Wings apart-like protein homolog (Wapl) in Mus musculus

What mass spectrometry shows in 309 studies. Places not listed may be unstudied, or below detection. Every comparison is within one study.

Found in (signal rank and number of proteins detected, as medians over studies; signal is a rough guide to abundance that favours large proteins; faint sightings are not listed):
ML-1 cells | rank 520 of 7100 (1 study)
B16-F10 cells | rank 830 of 7400 (1 study)
lymph node T cells | rank 870 of 7000 (1 study)
E0771 cells | rank 870 of 6000 (1 study)
embryo head | rank 970 of 7400 (1 study)
colon epithelium (Mus musculus with Citrobacter rodentium) | rank 920 of 6300 (1 study)
spermatocytes | rank 1100 of 7000 (1 study)
MH22a cells | rank 1000 of 6300 (1 study)
Hepa 1-6 cells | rank 1200 of 7800 (1 study)
naive CD4+ T cells | rank 870 of 4200 (2 studies, 770 to 960)
T cells | rank 1100 of 6100 (3 studies, 940 to 1700)
blood progenitor cells | rank 1300 of 8300 (1 study)
Th2 cells | rank 1200 of 7200 (2 studies, 840 to 1600)
MIN6 cells | rank 1100 of 5600 (2 studies, 120 to 2000)
KP-1 cells | rank 940 of 3600 (1 study)
N9 microglia | rank 1300 of 6300 (1 study)
KPK cells | rank 1000 of 3700 (1 study)
γδT17 cells | rank 1400 of 6100 (1 study)
forebrain | rank 1500 of 7600 (1 study)
retinal progenitor cells | rank 1200 of 4700 (1 study)
GT1-7 cells | rank 1200 of 4200 (1 study)
Th17 cells | rank 1200 of 4600 (2 studies, 520 to 2000)
LLC cells | rank 1400 of 5500 (1 study)
CGR8 cells | rank 1400 of 6000 (1 study)
MutuDC cells | rank 1500 of 6400 (1 study)
AML cells | rank 1400 of 5600 (1 study)
thymus | rank 1700 of 7900 (2 studies, 1300 to 2100)
CD4+ T cells | rank 1700 of 7100 (7 studies, 1000 to 2600)
preCFU-E bone marrow progenitors | rank 1300 of 4400 (1 study)
NSC-34 cells | rank 1600 of 6300 (1 study)
activated CD4+ T cells | rank 1400 of 4600 (2 studies, 1100 to 1700)
gastruloids | rank 1500 of 5000 (1 study)
spermatogonia | rank 1600 of 5900 (2 studies, 900 to 2300)
activated splenocytes | rank 1500 of 5000 (1 study)
preMegE bone marrow progenitors | rank 1400 of 4200 (1 study)
Ba/F3 cells | rank 1600 of 4900 (3 studies, 990 to 2000)
cytotoxic T cells | rank 1800 of 6600 (5 studies, 1600 to 2100)
B cells | rank 1800 of 6000 (3 studies, 520 to 2300)
round spermatids | rank 1800 of 6100 (2 studies, 1500 to 2100)
anterior presomitic mesoderm | rank 2000 of 7500 (1 study)
posterior presomitic mesoderm | rank 2000 of 7400 (1 study)
embryonic stem cells | rank 1700 of 5000 (23 studies, middle half 1100 to 2200)
spleen B cells | rank 1900 of 5900 (2 studies, 1600 to 2100)
somites | rank 2100 of 7500 (1 study)
colon epithelial cells | rank 1900 of 5800 (4 studies, 750 to 2600)
B16 cells | rank 1800 of 5600 (1 study)
bone marrow inflammatory monocytes | rank 2100 of 6700 (1 study)
naive CD8+ T cells | rank 1700 of 4700 (2 studies, 1500 to 2000)
natural killer cells | rank 1800 of 4600 (1 study)
activated B cells | rank 2300 of 7800 (2 studies, 2300 to 2400)
lung fibroblasts | rank 2200 of 7100 (1 study)
NIH-3T3 cells | rank 2200 of 6800 (3 studies, 2000 to 3800)
CD8+ T cells | rank 2200 of 6600 (13 studies, middle half 1600 to 2700)
head | rank 2100 of 5800 (1 study)
leukemia stem cells | rank 2200 of 6100 (2 studies, 1800 to 2500)
BV-2 cells | rank 2200 of 6200 (3 studies, 1200 to 3900)
small intestine | rank 2300 of 6900 (1 study)
pancreatic cancer cells | rank 2400 of 7100 (1 study)
pluripotent stem cells | rank 2400 of 7000 (1 study)
spinal cord stem cell cultures | rank 2000 of 4900 (1 study)
embryonic fibroblasts | rank 2400 of 6500 (17 studies, middle half 2200 to 3300)
bone marrow-derived macrophages | rank 2400 of 6400 (4 studies, 1000 to 4200)
spleen T cells | rank 1800 of 3300 (1 study)
immortalized bone marrow-derived macrophages | rank 2200 of 5100 (3 studies, 1600 to 2900)
lung neutrophils | rank 2000 of 4200 (1 study)
embryo | rank 2300 of 5400 (2 studies, 1800 to 2800)
inhibitory forebrain neurons | rank 1900 of 3800 (1 study)
skin fibroblasts | rank 2300 of 5400 (1 study)
RAW264.7 cells | rank 2300 of 5300 (3 studies, 1600 to 2800)
ovary | rank 2600 of 6900 (2 studies, 1900 to 3300)
bone marrow neutrophils | rank 2000 of 3800 (2 studies, 1800 to 2100)
hepatocytes | rank 2700 of 7100 (2 studies, 2100 to 3200)
neural retina | rank 2500 of 6200 (2 studies, 2000 to 3100)
IMG microglial cells | rank 2800 of 7700 (2 studies, 2800 to 2900)
intestinal organoids | rank 2200 of 4600 (3 studies, 1700 to 2400)
neural stem cells | rank 2600 of 6500 (2 studies)
BMA3.1A7 cells | rank 2400 of 5500 (1 study)
cortical astrocytes | rank 2600 of 6500 (1 study)
iKras PDAC cells | rank 2300 of 5100 (1 study)
retina | rank 2500 of 5900 (6 studies, 1600 to 3800)
mast cells | rank 2700 of 6600 (1 study)
striatum | rank 2900 of 7800 (3 studies, 1800 to 4200)
liver endothelial cells | rank 2100 of 4100 (1 study)
muscle | rank 1900 of 3500 (1 study)
activated T cells | rank 1600 of 2300 (1 study)
LM3 cells | rank 2500 of 5800 (1 study)
MII oocytes | rank 2400 of 5200 (2 studies, 2200 to 2700)
fetal liver HSPCs | rank 2000 of 3800 (1 study)
lung adenocarcinoma cells | rank 2500 of 5500 (1 study)
liver sinusoidal endothelial cells | rank 2700 of 6500 (1 study)
glomeruli | rank 3400 of 9700 (1 study)
lung tumor | rank 2400 of 5000 (2 studies, 2200 to 2600)
spinal cord neural stem cells | rank 2500 of 5400 (1 study)
Hoxb8-derived neutrophils | rank 2100 of 3900 (1 study)
late 1-cell embryo | rank 2500 of 5200 (2 studies, 2200 to 2800)
blood basophils | rank 2100 of 3700 (1 study)
fibroblasts | rank 2800 of 6400 (2 studies, 2000 to 3500)
spinal cord macrophages | rank 3200 of 8400 (1 study)
spleen | rank 3000 of 7500 (9 studies, middle half 2500 to 3600)
diaphragm | rank 2700 of 6100 (1 study)
Hoxb8-FL cells | rank 1800 of 2600 (1 study)
mIMCD-3 cells | rank 2500 of 5100 (2 studies, 1800 to 3200)
hematopoietic progenitor cells | rank 2900 of 6600 (1 study)
microglia | rank 2800 of 6300 (7 studies, 2000 to 3800)
cancer-associated fibroblasts | rank 2600 of 5500 (1 study)
muscle stem cells | rank 3000 of 6900 (1 study)
forebrain excitatory neurons | rank 2500 of 4700 (1 study)
induced regulatory T cells | rank 2200 of 3800 (1 study)
femur | rank 2900 of 6200 (1 study)
Hoxb8 progenitor cells | rank 2500 of 4800 (1 study)
kidney medullary cells | rank 2400 of 4200 (1 study)
glomerular endothelial cells | rank 2400 of 4000 (1 study)
pre-B cells | rank 2100 of 3100 (1 study)
liver | rank 3000 of 6600 (23 studies, middle half 2400 to 4100)
bone marrow monocytes | rank 2400 of 4100 (1 study)
testis | rank 3200 of 7200 (5 studies, 2200 to 4200)
pancreatic epithelial cells | rank 2800 of 5400 (1 study)
neocortex | rank 2700 of 5100 (1 study)
lineage-negative bone marrow cells | rank 2400 of 4000 (1 study)
T-cell blasts | rank 2500 of 4100 (1 study)
pelvis | rank 3000 of 6100 (1 study)
ileum | rank 3000 of 6100 (1 study)
intestinal crypts | rank 2400 of 3800 (2 studies, 2200 to 2600)
C2C12 cells | rank 3300 of 7200 (1 study)
forearm bone | rank 3100 of 6400 (1 study)
midbrain | rank 2800 of 5100 (1 study)
cortical neurons (Mus musculus with West Nile virus) | rank 2800 of 4800 (1 study)
hepatoma cells | rank 3700 of 8600 (1 study)
kidney | rank 3600 of 7900 (5 studies, 1400 to 5100)
blastocyst | rank 2700 of 4400 (3 studies, 1500 to 3100)
cortical neurons | rank 3300 of 6200 (4 studies, 2500 to 4800)
brain endothelial cells | rank 3100 of 5500 (1 study)
embryonic cerebral cortex | rank 3300 of 6200 (2 studies, 3100 to 3500)
heart left ventricle | rank 3000 of 5000 (1 study)
J774A.1 cells | rank 3300 of 5900 (1 study)
macrophages | rank 3200 of 5500 (2 studies, 3000 to 3400)
bEnd.3 cells | rank 3200 of 5300 (2 studies, 2900 to 3400)
kidney glomerulus | rank 4100 of 8800 (1 study)
intestinal epithelial cells | rank 3800 of 7300 (1 study)
peritoneal exudate cells | rank 3100 of 4700 (1 study)
pancreatic islets | rank 4100 of 8500 (2 studies)
AML12 cells | rank 3400 of 5800 (2 studies, 2500 to 4300)
distal colon | rank 3500 of 6000 (1 study)
marginal zone B cells | rank 3100 of 4900 (1 study)
splenic marginal zone B cells | rank 3200 of 4900 (1 study)
bone marrow | rank 3600 of 6200 (3 studies, 1800 to 4000)
calvaria | rank 3100 of 4600 (1 study)
Paneth cells (Mus musculus with Salmonella enterica) | rank 3100 of 4600 (1 study)
brain | rank 4000 of 7700 (4 studies, 1600 to 5200)
MEF cells | rank 3300 of 5100 (1 study)
gastric epithelial cells | rank 3000 of 4400 (1 study)
colon | rank 4300 of 8800 (3 studies, 4300 to 5000)
proximal colon | rank 3600 of 5900 (1 study)
paw skin | rank 3900 of 6900 (2 studies, 3800 to 3900)
cortical GFP-negative cells | rank 3200 of 4700 (1 study)
Paneth cells | rank 3200 of 4600 (1 study)
cardiac outflow tract | rank 3700 of 6200 (1 study)
heart | rank 3700 of 6000 (1 study)
dentate gyrus | rank 3300 of 4700 (1 study)
Neuro-2a cells | rank 4000 of 7200 (2 studies, 4000 to 4100)
podocytes | rank 4100 of 7400 (1 study)
pancreas | rank 4200 of 7400 (2 studies, 3700 to 4700)
brown adipose tissue | rank 3900 of 6300 (2 studies, 2600 to 5200)
preosteoclasts | rank 3700 of 5600 (1 study)
intestine | rank 4400 of 7800 (2 studies, 3900 to 4800)
peritoneal macrophages | rank 4100 of 6800 (1 study)
astrocytes | rank 3900 of 6100 (1 study)
glomerulus | rank 4100 of 6300 (1 study)
lung | rank 4100 of 6500 (8 studies, middle half 3600 to 4400)
mini-oocytes | rank 4000 of 6000 (1 study)
primary myoblasts | rank 4000 of 6000 (1 study)
tenocytes | rank 4100 of 6200 (1 study)
subcutaneous adipose tissue | rank 5000 of 8700 (1 study)
visceral adipose tissue | rank 5300 of 8700 (1 study)
stomach | rank 5100 of 7700 (2 studies, 4400 to 5700)
cultured microglia | rank 4900 of 7000 (1 study)
large intestine | rank 5100 of 7300 (1 study)
thoracic aorta | rank 5400 of 7900 (1 study)
primary neurons | rank 6000 of 9200 (1 study)
dorsal root ganglion | rank 6000 of 8800 (2 studies, 5400 to 6500)

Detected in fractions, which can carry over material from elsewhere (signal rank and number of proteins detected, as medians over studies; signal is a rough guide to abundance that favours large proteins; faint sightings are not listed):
embryonic fibroblasts, chromatin gradient fraction 2 | rank 180 of 1900 (1 study)
early differentiated embryonic stem cells, chromatin | rank 410 of 4200 (1 study)
embryonic stem cells, chromatin | rank 400 of 3500 (3 studies, 390 to 450)
embryonic stem cells, nuclear extract | rank 410 of 3200 (2 studies, 330 to 500)
epiblast stem cells, chromatin | rank 540 of 4000 (1 study)
embryonic stem cells, nucleus | rank 970 of 4900 (2 studies, 740 to 1200)
stem cells, chromatin | rank 1300 of 4600 (1 study)
C2C12 cells, nucleus | rank 1500 of 5800 (1 study)
striatum, synaptosomes | rank 1700 of 7800 (1 study)
bone marrow, membranes | rank 2300 of 8900 (1 study)

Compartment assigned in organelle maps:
nuclear chromatin | E14TG2a cells
chromatin | E14TG2a cells

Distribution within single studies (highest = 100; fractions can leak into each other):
MII oocytes 100, late 1-cell embryo 97, blastocyst 84, morula 32, down to 4-cell embryo 21
microglia 100, BV-2 cells 54, cultured microglia 18
fractions of neural stem cells: nucleus 100, whole 34, cytosol 13

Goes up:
blastocyst vs full-grown oocyte [blastocysts from C57BL/6J female x PWK/PhJ male mice, cultured in vitro from 8-cell embryos vs full-grown oocytes of C57BL/6J female mice]: quantified only in Blastocyst (n=2)
2i + LIF medium vs serum + LIF medium [chromatin purified by SPACE from 46C mouse embryonic stem cells]: 1.5-fold (n=2)
LPS (6 h) vs untreated [immortalized mouse macrophages (wild type)]: 2.3-fold (n=3)
LPS (24 h) vs untreated [immortalized mouse macrophages (wild type)]: 2.7-fold (n=3)
LPS (6 h) vs untreated, in MARCKS knockout cells [immortalized mouse macrophages with CRISPR MARCKS knockout]: 1.9-fold (n=3)
LPS (24 h) vs untreated, in MARCKS knockout cells [immortalized mouse macrophages with CRISPR MARCKS knockout]: 3.2-fold (n=3)
ischemia-reperfusion injury vs sham, both on control diet [kidney of male mice]: 2.1-fold (n=3)
Mov10l1 conditional knockout vs littermate control [testes of adult mice]: 1.8-fold (n=5)

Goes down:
Compound 27 Elovl1 inhibitor (7 days) vs vehicle [membrane fraction of bone marrow cells from INR leukemic mice co-cultured with bone marrow endothelial cells]: 1.7-fold (n=3)
6-AN/Cys@ZIF-8 (24 h) vs untreated [mouse Hepa1-6 hepatoma cells]: 1.6-fold (n=4)
transfected Kdo2-lipid A (1 ng/mL, 24 h) vs untreated [immortalized bone-marrow-derived macrophages from mice]: 2.3-fold (n=3)
Pam3CSK4 priming then transfected Kdo2-lipid A vs untreated [immortalized bone-marrow-derived macrophages from mice]: 2.2-fold (n=3)
Pam3CSK4 priming then transfected lipid IVa vs untreated [immortalized bone-marrow-derived macrophages from mice]: 2.1-fold (n=3)
4 weeks vs 1 week of age [kidney of C57BL/6J mice]: 2-fold (n=10)
late 2-cell embryo vs late 1-cell embryo [mouse oocytes and preimplantation embryos]: 3.5-fold (n=3)
beta-cell Vps41 knockout vs floxed control [pancreatic islets of female mice]: 1.9-fold (n=3)
4 weeks vs 1 week of age [spleen of C57BL/6J mice]: 1.7-fold (n=10)

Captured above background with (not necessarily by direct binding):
MECP2 BioID pull-down vs luciferase BioID control [BioID streptavidin pull-downs from cultured mouse cortical neurons]: 2.2-fold (n=3)
full-length ZFP57-TurboID pull-down vs TurboID alone [streptavidin pull-downs of biotinylated proteins from nuclei of mouse embryonic stem cells]: 2.2-fold (n=4)

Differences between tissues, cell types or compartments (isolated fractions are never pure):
kidney vs liver, ZT4 [Mus musculus nuclear extract]: 2.3-fold lower (n=3)
kidney vs liver, ZT7 [Mus musculus nuclear extract]: 2.1-fold lower (n=3)
liver vs brain [Mus musculus]: 1.7-fold higher (n=2)
lung vs liver, ZT7 [Mus musculus nuclear extract]: 2.4-fold lower (n=3)
mesangial cells vs endothelial cells [Mus musculus]: 1.7-fold lower (n=5)
nucleus vs whole cell input [mouse neural stem cells]: 3-fold higher (n=4)
nucleus vs cytosol [mouse neural stem cells]: 7.6-fold higher (n=4)
outer nuclear layer vs photoreceptor segments, in control mice [Mus musculus]: 3.2-fold higher (n=6)

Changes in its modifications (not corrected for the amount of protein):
S226 phosphorylation (Q65Z40): dexamethasone vs untreated, both insulin-stimulated [mouse 3T3-L1 adipocytes differentiated in culture]: 1.9-fold higher (n=4)
S226 phosphorylation (Q65Z40): dexamethasone vs untreated, both unstimulated [mouse 3T3-L1 adipocytes differentiated in culture]: 1.8-fold higher (n=4)
S226 phosphorylation (Q65Z40): quizartinib (24 h) vs untreated [mouse Ba/F3 cells expressing FLT3-ITD with the insertion in the juxtamembrane domain]: 1.8-fold higher (n=4)
S452 phosphorylation (Q65Z40): 4OHT induction of cRAF-ErT2 (2 h) vs non-induced, both with DMSO [Erk1-knockout, Erk2-null mouse embryonic stem cells expressing analogue-sensitive Erk2 Q103A and inducible cRAF-ErT2]: 4.6-fold higher (n=3)
S452 phosphorylation (Q65Z40): 1-NM-PP1 vs DMSO pretreatment, both with 4OHT induction [Erk1-knockout, Erk2-null mouse embryonic stem cells expressing analogue-sensitive Erk2 Q103A and inducible cRAF-ErT2]: 4.1-fold lower (n=3)
S77 phosphorylation (Q65Z40): dexamethasone vs untreated, both unstimulated [mouse 3T3-L1 adipocytes differentiated in culture]: 1.6-fold higher (n=4)